## DCN1-like protein (Q3TMV8) in Mus musculus

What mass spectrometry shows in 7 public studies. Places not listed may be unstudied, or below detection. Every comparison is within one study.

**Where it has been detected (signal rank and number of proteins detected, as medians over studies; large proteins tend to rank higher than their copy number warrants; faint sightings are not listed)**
- AML12 cells | rank 1700 of 4100 (1 study)
- B cells | rank 2400 of 7500 (1 study)
- thalamus | rank 3000 of 8800 (1 study)
- fibroblasts | rank 3000 of 7900 (1 study)
- prefrontal cortex | rank 2700 of 6200 (1 study)
- muscle | rank 2200 of 3500 (1 study)
- somites | rank 3300 of 7500 (1 study)
- anterior presomitic mesoderm | rank 3700 of 7500 (1 study)
- posterior presomitic mesoderm | rank 4000 of 7400 (1 study)